Cupriavidus metallidurans rpsU1, Small ribosomal subunit protein bS21A

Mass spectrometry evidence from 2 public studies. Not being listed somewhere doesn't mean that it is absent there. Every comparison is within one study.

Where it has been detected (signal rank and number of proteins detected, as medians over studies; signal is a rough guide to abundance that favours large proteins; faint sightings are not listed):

- cultured cells — rank 600 of 1900 (2 studies, 310 to 900)

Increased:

- Cupriavidus metallidurans CH34 cells in mineral water; copper ions (3 days) vs untreated: 2.4x (n=3)
- Cupriavidus metallidurans CH34 cells in mineral water; copper ions (4 days) vs untreated: 2.3x (n=3)